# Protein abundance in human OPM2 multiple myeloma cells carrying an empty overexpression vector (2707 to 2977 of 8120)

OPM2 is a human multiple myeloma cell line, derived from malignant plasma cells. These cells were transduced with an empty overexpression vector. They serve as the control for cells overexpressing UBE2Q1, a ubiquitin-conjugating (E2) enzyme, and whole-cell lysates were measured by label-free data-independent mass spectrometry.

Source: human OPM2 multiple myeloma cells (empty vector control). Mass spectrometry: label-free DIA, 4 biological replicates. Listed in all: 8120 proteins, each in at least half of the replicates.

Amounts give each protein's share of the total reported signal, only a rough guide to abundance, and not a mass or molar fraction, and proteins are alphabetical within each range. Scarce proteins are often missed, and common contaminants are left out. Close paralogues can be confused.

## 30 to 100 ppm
Symbol	Accession	Protein name
AATF	Q9NY61	Protein AATF
ABHD11	Q8NFV4	sn-1-specific diacylglycerol lipase ABHD11
ABHD12	Q8N2K0	Lysophosphatidylserine lipase ABHD12
ACSL1	P33121	Long-chain-fatty-acid--CoA ligase 1
ADD2	P35612	Beta-adducin
ADO	Q96SZ5	2-aminoethanethiol dioxygenase
AFG2A	Q8NB90	ATPase family gene 2 protein homolog A
AGO3	Q9H9G7	Protein argonaute-3
AKAP8	O43823	A-kinase anchor protein 8
AKAP8L	Q9ULX6	A-kinase anchor protein 8-like
ALG5	Q9Y673	Dolichyl-phosphate beta-glucosyltransferase
ALG9	Q9H6U8	Alpha-1,2-mannosyltransferase ALG9
AP3M1	Q9Y2T2	AP-3 complex subunit mu-1
AP5M1	Q9H0R1	AP-5 complex subunit mu-1
ARF5	P84085	ADP-ribosylation factor 5
ARHGEF7	Q14155	Rho guanine nucleotide exchange factor 7
ARID3A	Q99856	AT-rich interactive domain-containing protein 3A
ARL8A	Q96BM9	ADP-ribosylation factor-like protein 8A
ARMCX3	Q9UH62	Armadillo repeat-containing X-linked protein 3
ASL	P04424	Argininosuccinate lyase
ASPSCR1	Q9BZE9	Tether containing UBX domain for GLUT4
ATAD3B	Q5T9A4	ATPase family AAA domain-containing protein 3B
ATF7IP	Q6VMQ6	Activating transcription factor 7-interacting protein 1
AVL9	Q8NBF6	Late secretory pathway protein AVL9 homolog
BABAM1	Q9NWV8	BRISC and BRCA1-A complex member 1
BAZ2A	Q9UIF9	Bromodomain adjacent to zinc finger domain protein 2A
BCL7B	Q9BQE9	B-cell CLL/lymphoma 7 protein family member B
BOD1L1	Q8NFC6	Biorientation of chromosomes in cell division protein 1-like 1
BRCC3	P46736	Lys-63-specific deubiquitinase BRCC36
CASP10	Q92851	Caspase-10
CCDC134	Q9H6E4	Coiled-coil domain-containing protein 134
CCDC25	Q86WR0	Coiled-coil domain-containing protein 25
CCDC6	Q16204	Coiled-coil domain-containing protein 6
CCDC88A	Q3V6T2	Girdin
CCDC97	Q96F63	Coiled-coil domain-containing protein 97
CDK12	Q9NYV4	Cyclin-dependent kinase 12
CDK5	Q00535	Cyclin-dependent kinase 5
CDKN2AIP	Q9NXV6	CDKN2A-interacting protein
CDYL	Q9Y232	Chromodomain Y-like protein
CEP170	Q5SW79	Centrosomal protein of 170 kDa
CHD7	Q9P2D1	Chromodomain-helicase-DNA-binding protein 7
CHMP1B	Q7LBR1	Charged multivesicular body protein 1b
CLASP1	Q7Z460	CLIP-associating protein 1
CLK2	P49760	Dual specificity protein kinase CLK2
CLN6	Q9NWW5	Ceroid-lipofuscinosis neuronal protein 6
CLPB	Q9H078	Mitochondrial disaggregase
COA6	Q5JTJ3	Cytochrome c oxidase assembly factor 6 homolog
COMMD6	Q7Z4G1	COMM domain-containing protein 6
COTL1	Q14019	Coactosin-like protein
COX6A1	P12074	Cytochrome c oxidase subunit 6A1, mitochondrial
CUL5	Q93034	Cullin-5
CYB5B	O43169	Cytochrome b5 type B
DCAF1	Q9Y4B6	DDB1- and CUL4-associated factor 1
DCAF7	P61962	DDB1- and CUL4-associated factor 7
DCP1A	Q9NPI6	mRNA-decapping enzyme 1A
DCTN4	Q9UJW0	Dynactin subunit 4
DDX10	Q13206	Probable ATP-dependent RNA helicase DDX10
DDX54	Q8TDD1	ATP-dependent RNA helicase DDX54
DIMT1	Q9UNQ2	Dimethyladenosine transferase
DOK3	Q7L591	Docking protein 3
DRG2	P55039	Developmentally-regulated GTP-binding protein 2
ECHDC1	Q9NTX5	Ethylmalonyl-CoA decarboxylase
EDC3	Q96F86	Enhancer of mRNA-decapping protein 3
EEA1	Q15075	Early endosome antigen 1
EEFSEC	P57772	Selenocysteine-specific elongation factor
EHD4	Q9H223	EH domain-containing protein 4
EIF2B4	Q9UI10	Translation initiation factor eIF2B subunit delta
ELP1	O95163	Elongator complex protein 1
EMC7	Q9NPA0	Endoplasmic reticulum membrane protein complex subunit 7
EP300	Q09472	Histone acetyltransferase p300
EPN1	Q9Y6I3	Epsin-1
ERCC6L	Q2NKX8	DNA excision repair protein ERCC-6-like
EXOC3	O60645	Exocyst complex component 3
FADD	Q13158	FAS-associated death domain protein
FADS3	Q9Y5Q0	Fatty acid desaturase 3
FAM133B	Q5BKY9	Protein FAM133B
FARP1	Q9Y4F1	FERM, ARHGEF and pleckstrin domain-containing protein 1
FHIP2A	Q5W0V3	FHF complex subunit HOOK interacting protein 2A
FHOD1	Q9Y613	FH1/FH2 domain-containing protein 1
FLAD1	Q8NFF5	FAD synthase
FLOT1	O75955	Flotillin-1
FLOT2	Q14254	Flotillin-2
FOXRED1	Q96CU9	FAD-dependent oxidoreductase domain-containing protein 1
FTSJ3	Q8IY81	pre-rRNA 2'-O-ribose RNA methyltransferase FTSJ3
GET4	Q7L5D6	Golgi to ER traffic protein 4 homolog
GLTP	Q9NZD2	Glycolipid transfer protein
GMFB	P60983	Glia maturation factor beta
GOLM2	Q6P4E1	Protein GOLM2
GPATCH11	Q8N954	G patch domain-containing protein 11
GRIPAP1	Q4V328	GRIP1-associated protein 1
GSK3A	P49840	Glycogen synthase kinase-3 alpha
GTF3C3	Q9Y5Q9	General transcription factor 3C polypeptide 3
GUCY1A1	Q02108	Guanylate cyclase soluble subunit alpha-1
GUSB	P08236	Beta-glucuronidase
HCCS	P53701	Holocytochrome c-type synthase
HMCES	Q96FZ2	Abasic site processing protein HMCES
HPF1	Q9NWY4	Histone PARylation factor 1
HSD17B7	P56937	3-keto-steroid reductase/17-beta-hydroxysteroid dehydrogenase 7
HSDL2	Q6YN16	Hydroxysteroid dehydrogenase-like protein 2
IGF2BP2	Q9Y6M1	Insulin-like growth factor 2 mRNA-binding protein 2
IKBKG	Q9Y6K9	NF-kappa-B essential modulator
INTS6	Q9UL03	Integrator complex subunit 6
IRF2BP1	Q8IU81	Interferon regulatory factor 2-binding protein 1
ISCU	Q9H1K1	Iron-sulfur cluster assembly enzyme ISCU
ITCH	Q96J02	E3 ubiquitin-protein ligase Itchy homolog
ITGA4	P13612	Integrin alpha-4
ITGB1	P05556	Integrin beta-1
ITPR2	Q14571	Inositol 1,4,5-trisphosphate-gated calcium channel ITPR2
KIAA1217	Q5T5P2	Sickle tail protein homolog
KLHDC4	Q8TBB5	Kelch domain-containing protein 4
KLHL6	Q8WZ60	Kelch-like protein 6
KMT2C	Q8NEZ4	Histone-lysine N-methyltransferase 2C
KPNA4	O00629	Importin subunit alpha-3
LAMTOR4	Q0VGL1	Ragulator complex protein LAMTOR4
LARS2	Q15031	Leucine--tRNA ligase, mitochondrial
LAS1L	Q9Y4W2	Ribosomal biogenesis protein LAS1L
LIMS1	P48059	LIM and senescent cell antigen-like-containing domain protein 1
LNPK	Q9C0E8	Endoplasmic reticulum junction formation protein lunapark
LRBA	P50851	Lipopolysaccharide-responsive and beige-like anchor protein
LYAR	Q9NX58	Cell growth-regulating nucleolar protein
LZTFL1	Q9NQ48	Leucine zipper transcription factor-like protein 1
MAN1B1	Q9UKM7	Endoplasmic reticulum mannosyl-oligosaccharide 1,2-alpha-mannosidase
MAP3K4	Q9Y6R4	Mitogen-activated protein kinase kinase kinase 4
MARK2	Q7KZI7	Serine/threonine-protein kinase MARK2
MBD3	O95983	Methyl-CpG-binding domain protein 3
MED1	Q15648	Mediator of RNA polymerase II transcription subunit 1
MED8	Q96G25	Mediator of RNA polymerase II transcription subunit 8
METTL16	Q86W50	RNA N(6)-adenosine-methyltransferase METTL16
MIA3	Q5JRA6	Transport and Golgi organization protein 1 homolog
MRPL1	Q9BYD6	Large ribosomal subunit protein uL1m
MRPL38	Q96DV4	Large ribosomal subunit protein mL38
MRPL41	Q8IXM3	Large ribosomal subunit protein mL41
MRPL47	Q9HD33	Large ribosomal subunit protein uL29m
MRPL54	Q6P161	Large ribosomal subunit protein mL54
MRPL55	Q7Z7F7	Large ribosomal subunit protein mL55
MRPL9	Q9BYD2	Large ribosomal subunit protein bL9m
MRPS22	P82650	Small ribosomal subunit protein mS22
MRPS23	Q9Y3D9	Small ribosomal subunit protein mS23
MRPS31	Q92665	Small ribosomal subunit protein mS31
MRPS34	P82930	Small ribosomal subunit protein mS34
MRPS7	Q9Y2R9	Small ribosomal subunit protein uS7m
MRRF	Q96E11	Ribosome-recycling factor, mitochondrial
MT-ATP6	P00846	ATP synthase F(0) complex subunit a
NARF	Q9UHQ1	Nuclear prelamin A recognition factor
NBEA	Q8NFP9	Neurobeachin
NCAPD2	Q15021	Condensin complex subunit 1
NCAPH2	Q6IBW4	Condensin-2 complex subunit H2
NCLN	Q969V3	BOS complex subunit NCLN
NCOA3	Q9Y6Q9	Nuclear receptor coactivator 3
NCSTN	Q92542	Nicastrin
NELFCD	Q8IXH7	Negative elongation factor C/D
NFATC2	Q13469	Nuclear factor of activated T-cells, cytoplasmic 2
NFYB	P25208	Nuclear transcription factor Y subunit beta
NGLY1	Q96IV0	Peptide-N(4)-(N-acetyl-beta-glucosaminyl)asparagine amidase
NIBAN2	Q96TA1	Protein Niban 2
NIF3L1	Q9GZT8	NIF3-like protein 1
NKAP	Q8N5F7	NF-kappa-B-activating protein
NOL10	Q9BSC4	Nucleolar protein 10
NTPCR	Q9BSD7	Cancer-related nucleoside-triphosphatase
NUDT2	P50583	Bis(5'-nucleosyl)-tetraphosphatase [asymmetrical]
NUP188	Q5SRE5	Nucleoporin NUP188
NXT2	Q9NPJ8	NTF2-related export protein 2
PACSIN2	Q9UNF0	Protein kinase C and casein kinase substrate in neurons protein 2
PALS2	Q9NZW5	Protein PALS2
PATL1	Q86TB9	Protein PAT1 homolog 1
PCCA	P05165	Propionyl-CoA carboxylase alpha chain, mitochondrial
PDCD4	Q53EL6	Programmed cell death protein 4
PEF1	Q9UBV8	Peflin
PHF3	Q92576	PHD finger protein 3
PIGS	Q96S52	GPI-anchor transamidase component PIGS
PIH1D1	Q9NWS0	PIH1 domain-containing protein 1
PITPNC1	Q9UKF7	Cytoplasmic phosphatidylinositol transfer protein 1
PLRG1	O43660	Pleiotropic regulator 1
PNKP	Q96T60	Bifunctional polynucleotide phosphatase/kinase
POLB	P06746	DNA polymerase beta
POLDIP2	Q9Y2S7	Polymerase delta-interacting protein 2
POLR2D	O15514	DNA-directed RNA polymerase II subunit RPB4
POLR3E	Q9NVU0	DNA-directed RNA polymerase III subunit RPC5
POLR3F	Q9H1D9	DNA-directed RNA polymerase III subunit RPC6
POP1	Q99575	Ribonucleases P/MRP protein subunit POP1
PRKCH	P24723	Protein kinase C eta type
PRR3	P79522	Proline-rich protein 3
PRRC1	Q96M27	Protein PRRC1
PRUNE1	Q86TP1	Exopolyphosphatase PRUNE1
PSMG1	O95456	Proteasome assembly chaperone 1
PTPRZ1	P23471	Receptor-type tyrosine-protein phosphatase zeta
PTRH2	Q9Y3E5	Peptidyl-tRNA hydrolase 2, mitochondrial
PWP1	Q13610	Periodic tryptophan protein 1 homolog
PYGL	P06737	Glycogen phosphorylase, liver form
RAB5B	P61020	Ras-related protein Rab-5B
RABGGTB	P53611	Geranylgeranyl transferase type-2 subunit beta
RAP2C	Q9Y3L5	Ras-related protein Rap-2c
RBM27	Q9P2N5	RNA-binding protein 27
RBM34	P42696	RNA-binding protein 34
RBM7	Q9Y580	RNA-binding protein 7
RBMS1	P29558	RNA-binding motif, single-stranded-interacting protein 1
RCOR1	Q9UKL0	REST corepressor 1
RDH11	Q8TC12	Retinol dehydrogenase 11
RFK	Q969G6	Riboflavin kinase
RFX5	P48382	DNA-binding protein RFX5
RHOB	P62745	Rho-related GTP-binding protein RhoB
RHOG	P84095	Rho-related GTP-binding protein RhoG
RIDA	P52758	2-iminobutanoate/2-iminopropanoate deaminase
RIOX1	Q9H6W3	Ribosomal oxygenase 1
RMDN1	Q96DB5	Regulator of microtubule dynamics protein 1
RNF20	Q5VTR2	E3 ubiquitin-protein ligase BRE1A
RPIA	P49247	Ribose-5-phosphate isomerase
RPS6KA5	O75582	Ribosomal protein S6 kinase alpha-5
RRP8	O43159	Ribosomal RNA-processing protein 8
RSF1	Q96T23	Remodeling and spacing factor 1
SCAF1	Q9H7N4	Splicing factor, arginine/serine-rich 19
SCAF11	Q99590	Protein SCAF11
SCAMP1	O15126	Secretory carrier-associated membrane protein 1
SDCBP	O00560	Syntenin-1
SEC23A	Q15436	Protein transport protein Sec23A
SENP3	Q9H4L4	Sentrin-specific protease 3
SETD7	Q8WTS6	Histone-lysine N-methyltransferase SETD7
SIRT2	Q8IXJ6	NAD-dependent protein deacetylase sirtuin-2
SIRT6	Q8N6T7	NAD-dependent protein deacylase sirtuin-6
SKIC2	Q15477	Superkiller complex protein 2
SLC25A1	P53007	Tricarboxylate transport protein, mitochondrial
SLC30A1	Q9Y6M5	Proton-coupled zinc antiporter SLC30A1
SPC24	Q8NBT2	Kinetochore protein Spc24
SRPK2	P78362	SRSF protein kinase 2
STAMBP	O95630	STAM-binding protein
STAT6	P42226	Signal transducer and activator of transcription 6
STEEP1	Q9H5V9	STING ER exit protein
STK24	Q9Y6E0	Serine/threonine-protein kinase 24
STK39	Q9UEW8	STE20/SPS1-related proline-alanine-rich protein kinase
STXBP2	Q15833	Syntaxin-binding protein 2
TBC1D15	Q8TC07	TBC1 domain family member 15
TCP11L2	Q8N4U5	T-complex protein 11-like protein 2
TDRD3	Q9H7E2	Tudor domain-containing protein 3
THNSL1	Q8IYQ7	Threonine synthase-like 1
TMA7	Q9Y2S6	Translation machinery-associated protein 7
TMEM165	Q9HC07	Putative divalent cation/proton antiporter TMEM165
TMEM209	Q96SK2	Transmembrane protein 209
TP53	P04637	Cellular tumor antigen p53
TPX2	Q9ULW0	Targeting protein for Xklp2
TRADD	Q15628	Tumor necrosis factor receptor type 1-associated DEATH domain protein
TRIAP1	O43715	TP53-regulated inhibitor of apoptosis 1
TRIP12	Q14669	E3 ubiquitin-protein ligase TRIP12
TRRAP	Q9Y4A5	Transformation/transcription domain-associated protein
TSEN15	Q8WW01	tRNA-splicing endonuclease subunit Sen15
TSPY9/TSPY3/TSPY4/…	A0A494C1R9	Testis-specific Y-encoded protein 9
TSSC4	Q9Y5U2	U5 small nuclear ribonucleoprotein TSSC4
TTC13	Q8NBP0	Tetratricopeptide repeat protein 13
TYK2	P29597	Non-receptor tyrosine-protein kinase TYK2
UBE2G1	P62253	Ubiquitin-conjugating enzyme E2 G1
UBR5	O95071	E3 ubiquitin-protein ligase UBR5
UFSP2	Q9NUQ7	Ufm1-specific protease 2
UPF2	Q9HAU5	Regulator of nonsense transcripts 2
UQCC2	Q9BRT2	Ubiquinol-cytochrome c reductase complex assembly factor 2
USP15	Q9Y4E8	Ubiquitin carboxyl-terminal hydrolase 15
UTP15	Q8TED0	U3 small nucleolar RNA-associated protein 15 homolog
UVRAG	Q9P2Y5	UV radiation resistance-associated gene protein
VCL	P18206	Vinculin
VPS33B	Q9H267	Vacuolar protein sorting-associated protein 33B
WBP4	O75554	WW domain-binding protein 4
WDR26	Q9H7D7	WD repeat-containing protein 26
WDR4	P57081	tRNA (guanine-N(7)-)-methyltransferase non-catalytic subunit WDR4
WFS1	O76024	Wolframin
XPNPEP3	Q9NQH7	Xaa-Pro aminopeptidase 3
ZC3H14	Q6PJT7	Zinc finger CCCH domain-containing protein 14
ZC3H7A	Q8IWR0	Zinc finger CCCH domain-containing protein 7A
ZMPSTE24	O75844	CAAX prenyl protease 1 homolog
ZMYM2	Q9UBW7	Zinc finger MYM-type protein 2
ZMYND8	Q9ULU4	MYND-type zinc finger-containing chromatin reader ZMYND8
ZNF326	Q5BKZ1	DBIRD complex subunit ZNF326
ZNF598	Q86UK7	E3 ubiquitin-protein ligase ZNF598
ZZEF1	O43149	Zinc finger ZZ-type and EF-hand domain-containing protein 1